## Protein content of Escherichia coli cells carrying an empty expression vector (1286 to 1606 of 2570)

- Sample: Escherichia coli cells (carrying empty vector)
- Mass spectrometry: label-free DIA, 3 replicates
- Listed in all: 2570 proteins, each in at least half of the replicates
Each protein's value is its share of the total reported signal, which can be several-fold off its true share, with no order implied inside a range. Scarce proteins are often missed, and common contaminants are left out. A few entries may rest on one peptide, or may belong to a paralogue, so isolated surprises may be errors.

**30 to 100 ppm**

| gene name | description |
| --- | --- |
| aas | Bifunctional protein Aas |
| acnA | Aconitate hydratase A |
| alaA | Glutamate-pyruvate aminotransferase AlaA |
| alaC | Glutamate-pyruvate aminotransferase AlaC |
| alsB | D-allose-binding periplasmic protein |
| ampC | Beta-lactamase |
| apaH | Bis(5'-nucleosyl)-tetraphosphatase [symmetrical] |
| arcB | Aerobic respiration control sensor protein ArcB |
| argD | Acetylornithine/succinyldiaminopimelate aminotransferase |
| arnB | UDP-4-amino-4-deoxy-L-arabinose--oxoglutarate aminotransferase |
| aroF | Phospho-2-dehydro-3-deoxyheptonate aldolase, Tyr-sensitive |
| aroL | Shikimate kinase 2 |
| asmA | Protein AsmA |
| azoR | FMN-dependent NADH:quinone oxidoreductase |
| basR | Transcriptional regulatory protein BasR |
| bcsG | Cellulose biosynthesis protein BcsG |
| betB | Betaine aldehyde dehydrogenase |
| birA | Bifunctional ligase/repressor BirA |
| borD | Prophage lipoprotein Bor homolog |
| brnQ | Branched-chain amino acid permease BrnQ |
| btsR | Transcriptional regulatory protein BtsR |
| btuF | Vitamin B12-binding protein |
| btuR | Corrinoid adenosyltransferase |
| cadA | Inducible lysine decarboxylase |
| cbpA | Curved DNA-binding protein |
| cca | Multifunctional CCA protein |
| ccmE | Cytochrome c-type biogenesis protein CcmE |
| cedA | Cell division activator CedA |
| cheB | Protein-glutamate methylesterase/protein-glutamine glutaminase |
| chiA | Probable bifunctional chitinase/lysozyme |
| clpS | ATP-dependent Clp protease adapter protein ClpS |
| clsA | Cardiolipin synthase A |
| cmoB | tRNA U34 carboxymethyltransferase |
| cmoM | tRNA 5-carboxymethoxyuridine methyltransferase |
| coaD | Phosphopantetheine adenylyltransferase |
| cobB | NAD-dependent protein deacylase |
| corC | Magnesium and cobalt efflux protein CorC |
| cpxA | Sensor histidine kinase CpxA |
| csdA | Cysteine desulfurase CsdA |
| cutC | PF03932 family protein CutC |
| cydD | Glutathione/L-cysteine transport system ATP-binding/permease protein CydD |
| cysM | Cysteine synthase B |
| dadX | Alanine racemase, catabolic |
| dauA | C4-dicarboxylic acid transporter DauA |
| dcd | dCTP deaminase |
| dcuC | Anaerobic C4-dicarboxylate transporter DcuC |
| dedD | Cell division protein DedD |
| dgoR | Galactonate operon transcriptional repressor |
| diaA | DnaA initiator-associating protein DiaA |
| dinI | DNA damage-inducible protein I |
| dinJ | Antitoxin DinJ |
| dkgA | Methylglyoxal reductase DkgA |
| dld | Quinone-dependent D-lactate dehydrogenase |
| dnaE | DNA polymerase III subunit alpha |
| dnaG | DNA primase |
| dsbB | Disulfide bond formation protein B |
| dsbD | Thiol:disulfide interchange protein DsbD |
| dsbG | Thiol:disulfide interchange protein DsbG |
| dtd | D-aminoacyl-tRNA deacylase |
| dtpB | Dipeptide and tripeptide permease B |
| dxr | 1-deoxy-D-xylulose 5-phosphate reductoisomerase |
| efeO | Iron uptake system component EfeO |
| entE | Enterobactin synthase component E |
| envC | Murein hydrolase activator EnvC |
| erpA | Iron-sulfur cluster insertion protein ErpA |
| eutD | Phosphate acetyltransferase EutD |
| exbD | Biopolymer transport protein ExbD |
| fabY | Probable acyltransferase FabY |
| fdx | 2Fe-2S ferredoxin |
| fepA | Ferrienterobactin receptor |
| fimA | Type-1 fimbrial protein, A chain |
| fldB | Flavodoxin 2 |
| flgA | Flagella basal body P-ring formation protein FlgA |
| flgK | Flagellar hook-associated protein 1 |
| flhA | Flagellar biosynthesis protein FlhA |
| flhE | Flagellar protein FlhE |
| fliG | Flagellar motor switch protein FliG |
| fliH | Flagellar assembly protein FliH |
| fliI | Flagellum-specific ATP synthase |
| fliO | Flagellar protein FliO |
| fliS | Flagellar secretion chaperone FliS |
| fpr | Flavodoxin/ferredoxin--NADP reductase |
| frdD | Fumarate reductase subunit D |
| frmR | Transcriptional repressor FrmR |
| ftsB | Cell division protein FtsB |
| ftsL | Cell division protein FtsL |
| fucU | L-fucose mutarotase |
| fxsA | UPF0716 protein FxsA |
| gadW | HTH-type transcriptional regulator GadW |
| galR | HTH-type transcriptional regulator GalR |
| galT | Galactose-1-phosphate uridylyltransferase |
| garR | 2-hydroxy-3-oxopropionate reductase |
| gcl | Glyoxylate carboligase |
| glgB | 1,4-alpha-glucan branching enzyme GlgB |
| glgP | Glycogen phosphorylase |
| glnG | DNA-binding transcriptional regulator NtrC |
| glpB | Anaerobic glycerol-3-phosphate dehydrogenase subunit B |
| glpF | Glycerol uptake facilitator protein |
| glpG | Rhomboid protease GlpG |
| gltP | Proton/glutamate-aspartate symporter |
| gnsA | Protein GnsA |
| gntR | HTH-type transcriptional regulator GntR |
| gntU | Low-affinity gluconate transporter |
| gpr | L-glyceraldehyde 3-phosphate reductase |
| greB | Transcription elongation factor GreB |
| grxA | Glutaredoxin 1 |
| gstB | Glutathione S-transferase GstB |
| gutQ | Arabinose 5-phosphate isomerase GutQ |
| hchA | Protein/nucleic acid deglycase 1 |
| hcp | Hydroxylamine reductase |
| hcr | NADH oxidoreductase HCR |
| hdhA | 7alpha-hydroxysteroid dehydrogenase |
| helD | DNA helicase IV |
| hemF | Oxygen-dependent coproporphyrinogen-III oxidase |
| hemH | Ferrochelatase |
| hexR | HTH-type transcriptional regulator HexR |
| hisC | Histidinol-phosphate aminotransferase |
| hisD | Histidinol dehydrogenase |
| hisJ | Histidine-binding periplasmic protein |
| holA | DNA polymerase III subunit delta |
| hsdR | Type I restriction enzyme EcoKI endonuclease subunit |
| hsdS | Type I restriction enzyme EcoKI specificity subunit |
| hslJ | Heat shock protein HslJ |
| hybE | Hydrogenase-2 operon protein HybE |
| ilvN | Acetolactate synthase isozyme 1 small subunit |
| iscR | HTH-type transcriptional regulator IscR |
| ispF | 2-C-methyl-D-erythritol 2,4-cyclodiphosphate synthase |
| ispU | Ditrans,polycis-undecaprenyl-diphosphate synthase ((2E,6E)-farnesyl-diphosphate specific) |
| ivy | Inhibitor of vertebrate lysozyme |
| kbp | Potassium binding protein Kbp |
| lasT | Uncharacterized tRNA/rRNA methyltransferase LasT |
| lipB | Octanoyltransferase |
| lldD | L-lactate dehydrogenase |
| lnt | Apolipoprotein N-acyltransferase |
| lolC | Lipoprotein-releasing system transmembrane protein LolC |
| lptM | LPS-assembly lipoprotein LptM |
| lpxB | Lipid-A-disaccharide synthase |
| lpxC | UDP-3-O-acyl-N-acetylglucosamine deacetylase |
| lpxK | Tetraacyldisaccharide 4'-kinase |
| lpxL | Lipid A biosynthesis lauroyltransferase |
| lysA | Diaminopimelate decarboxylase |
| maa | Maltose O-acetyltransferase |
| malG | Maltose/maltodextrin transport system permease protein MalG |
| malY | Protein MalY |
| mcrB | Type IV methyl-directed restriction enzyme EcoKMcrB subunit |
| mdaB | NADPH:quinone oxidoreductase MdaB |
| mdfA | Multidrug transporter MdfA |
| menC | o-succinylbenzoate synthase |
| menD | 2-succinyl-5-enolpyruvyl-6-hydroxy-3-cyclohexene-1-carboxylate synthase |
| menE | 2-succinylbenzoate--CoA ligase |
| mglA | Galactose/methyl galactoside import ATP-binding protein MglA |
| mglC | Galactose/methyl galactoside import permease protein MglC |
| miaA | tRNA dimethylallyltransferase |
| mlc | DNA-binding transcriptional repressor Mlc |
| mltG | Endolytic murein transglycosylase |
| moaD | Molybdopterin synthase sulfur carrier subunit |
| modE | DNA-binding transcriptional dual regulator ModE |
| mqo | Malate:quinone oxidoreductase |
| mraY | Phospho-N-acetylmuramoyl-pentapeptide-transferase |
| mrdB | Peptidoglycan glycosyltransferase MrdB |
| mrr | Type IV methyl-directed restriction enzyme EcoKMrr |
| mscK | Mechanosensitive channel MscK |
| mtlD | Mannitol-1-phosphate 5-dehydrogenase |
| mug | G/U mismatch-specific DNA glycosylase |
| murF | UDP-N-acetylmuramoyl-tripeptide--D-alanyl-D-alanine ligase |
| murI | Glutamate racemase |
| murP | PTS system N-acetylmuramic acid-specific EIIBC component |
| mutT | 8-oxo-dGTP diphosphatase |
| mutY | Adenine DNA glycosylase |
| nadR | Trifunctional NAD biosynthesis/regulator protein NadR |
| nagB | Glucosamine-6-phosphate deaminase |
| nagK | N-acetyl-D-glucosamine kinase |
| nanE | Putative N-acetylmannosamine-6-phosphate 2-epimerase |
| nanR | HTH-type transcriptional repressor NanR |
| napB | Periplasmic nitrate reductase, electron transfer subunit |
| narJ | Nitrate reductase molybdenum cofactor assembly chaperone NarJ |
| nhaR | Transcriptional activator protein NhaR |
| nikA | Nickel-binding periplasmic protein |
| nlpA | Lipoprotein 28 |
| nlpI | Lipoprotein NlpI |
| nudF | ADP-ribose pyrophosphatase |
| nupG | Nucleoside permease NupG |
| oppC | Oligopeptide transport system permease protein OppC |
| panE | 2-dehydropantoate 2-reductase |
| pdeH | Cyclic di-GMP phosphodiesterase PdeH |
| pdxK | Pyridoxine/pyridoxal/pyridoxamine kinase |
| pgsA | CDP-diacylglycerol--glycerol-3-phosphate 3-phosphatidyltransferase |
| pldB | Lysophospholipase L2 |
| plsX | Phosphate acyltransferase |
| pncB | Nicotinate phosphoribosyltransferase |
| poxB | Pyruvate dehydrogenase [ubiquinone] |
| pptA | Tautomerase PptA |
| priB | Replication restart protein PriB |
| pspB | Phage shock protein B |
| pspC | Phage shock protein C |
| ptsA | Multiphosphoryl transfer protein 2 |
| purE | N5-carboxyaminoimidazole ribonucleotide mutase |
| purT | Formate-dependent phosphoribosylglycinamide formyltransferase |
| rarA | Replication-associated recombination protein A |
| rcsC | Sensor histidine kinase RcsC |
| rdsA | Ribosomal RNA dihydrouridine synthase |
| recR | Recombination protein RecR |
| rihC | Non-specific ribonucleoside hydrolase RihC |
| rlmA | 23S rRNA (guanine(745)-N(1))-methyltransferase |
| rlmD | 23S rRNA (uracil(1939)-C(5))-methyltransferase RlmD |
| rluE | Ribosomal large subunit pseudouridine synthase E |
| rluF | Dual-specificity RNA pseudouridine synthase RluF |
| rna | Ribonuclease I |
| rnhB | Ribonuclease HII |
| rpiR | HTH-type transcriptional regulator RpiR |
| rpoH | RNA polymerase sigma factor RpoH |
| rppH | RNA pyrophosphohydrolase |
| rseA | Anti-sigma-E factor RseA |
| rsmD | Ribosomal RNA small subunit methyltransferase D |
| rsmJ | Ribosomal RNA small subunit methyltransferase J |
| rspR | HTH-type transcriptional repressor RspR |
| rsxB | Ion-translocating oxidoreductase complex subunit B |
| rsxE | Ion-translocating oxidoreductase complex subunit E |
| rsxG | Ion-translocating oxidoreductase complex subunit G |
| sad | Succinate semialdehyde dehydrogenase [NAD(P)+] Sad |
| sapF | Putrescine export system ATP-binding protein SapF |
| sdhD | Succinate dehydrogenase hydrophobic membrane anchor subunit |
| slmA | Nucleoid occlusion factor SlmA |
| speG | Spermidine N(1)-acetyltransferase |
| srlB | PTS system glucitol/sorbitol-specific EIIA component |
| sseB | Protein SseB |
| sufC | Probable ATP-dependent transporter SufC |
| syd | Protein Syd |
| tabA | Toxin-antitoxin biofilm protein TabA |
| tamB | Translocation and assembly module subunit TamB |
| tatD | 3'-5' ssDNA/RNA exonuclease TatD |
| tcdA | tRNA threonylcarbamoyladenosine dehydratase |
| tcyN | L-cystine transport system ATP-binding protein TcyN |
| tcyP | L-cystine transporter TcyP |
| thiL | Thiamine-monophosphate kinase |
| tolA | Tol-Pal system protein TolA |
| trkA | Trk system potassium uptake protein TrkA |
| trpA | Tryptophan synthase alpha chain |
| trpB | Tryptophan synthase beta chain |
| truA | tRNA pseudouridine synthase A |
| trxC | Thioredoxin 2 |
| ubiJ | Ubiquinone biosynthesis accessory factor UbiJ |
| ubiV | Ubiquinone biosynthesis protein UbiV |
| uidR | HTH-type transcriptional regulator UidR |
| ulaR | HTH-type transcriptional regulator UlaR |
| ung | Uracil-DNA glycosylase |
| uvrB | UvrABC system protein B |
| uvrC | UvrABC system protein C |
| waaQ | Lipopolysaccharide heptosyltransferase 3 |
| waaS | Lipopolysaccharide core biosynthesis protein WaaS |
| waaY | Lipopolysaccharide core heptose(II) kinase WaaY |
| xerD | Tyrosine recombinase XerD |
| xseA | Exodeoxyribonuclease 7 large subunit |
| yacC | Uncharacterized protein YacC |
| yacG | DNA gyrase inhibitor YacG |
| yacL | UPF0231 protein YacL |
| yajO | 1-deoxyxylulose-5-phosphate synthase YajO |
| yajR | Inner membrane transport protein YajR |
| ybaL | Putative cation/proton antiporter YbaL |
| ybaY | Uncharacterized lipoprotein YbaY |
| ybfE | Uncharacterized protein YbfE |
| ybgC | Acyl-CoA thioester hydrolase YbgC |
| ybjG | Putative undecaprenyl-diphosphatase YbjG |
| ybjI | 5-amino-6-(5-phospho-D-ribitylamino)uracil phosphatase YbjI |
| ybjL | Putative transport protein YbjL |
| ycbJ | Uncharacterized protein YcbJ |
| ycgL | Protein YcgL |
| yciC | UPF0259 membrane protein YciC |
| ycjX | Ras-like GTPase YcjX |
| ydcF | Protein YdcF |
| ydiY | Uncharacterized protein YdiY |
| ydjY | Uncharacterized protein YdjY |
| yebE | Inner membrane protein YebE |
| yebF | Protein YebF |
| yebG | Uncharacterized protein YebG |
| yebO | Uncharacterized protein YebO |
| yecJ | Uncharacterized protein YecJ |
| yecR | Uncharacterized protein YecR |
| yedE | Probable transporter YedE |
| yehD | Uncharacterized fimbrial-like protein YehD |
| yeiE | Uncharacterized HTH-type transcriptional regulator YeiE |
| yeiS | Uncharacterized protein YeiS |
| yejM | Inner membrane protein YejM |
| yfbR | 5'-deoxynucleotidase YfbR |
| yfcD | Uncharacterized Nudix hydrolase YfcD |
| yfcE | Phosphodiesterase YfcE |
| yfdI | Uncharacterized protein YfdI |
| yfeD | Uncharacterized protein YfeD |
| yfeS | Uncharacterized protein YfeS |
| yffS | Uncharacterized protein YffS |
| ygbI | Uncharacterized HTH-type transcriptional regulator YgbI |
| ygeR | Uncharacterized lipoprotein YgeR |
| yghU | Disulfide-bond oxidoreductase YghU |
| ygiB | UPF0441 protein YgiB |
| yhfA | Protein YhfA |
| yhhW | Quercetin 2,3-dioxygenase |
| yhjX | Uncharacterized MFS-type transporter YhjX |
| yibF | Uncharacterized GST-like protein YibF |
| yibT | Uncharacterized protein YibT |
| yicH | AsmA family protein YicH |
| yigA | Uncharacterized protein YigA |
| yigI | Medium/long-chain acyl-CoA thioesterase YigI |
| yihP | Putative 2,3-dihydroxypropane-1-sulfonate exporter |
| yiiM | Protein YiiM |
| yjbJ | UPF0337 protein YjbJ |
| yjdC | HTH-type transcriptional regulator YjdC |
| yjgR | Uncharacterized protein YjgR |
| yjhU | Uncharacterized transcriptional regulator YjhU |
| yjjA | Uncharacterized protein YjjA |
| ymdB | O-acetyl-ADP-ribose deacetylase |
| ynaE | Uncharacterized protein YnaE |
| yoaC | Uncharacterized protein YoaC |
| yoaF | Uncharacterized protein YoaF |
| yobH | Uncharacterized protein YobH |
| yojI | ABC transporter ATP-binding/permease protein YojI |
| ypfH | Esterase YpfH |
| yqcC | Uncharacterized protein YqcC |
| yqfB | N(4)-acetylcytidine amidohydrolase |
| yqjI | Transcriptional regulator YqjI |
| ytfB | Cell division protein YtfB |
| zipA | Cell division protein ZipA |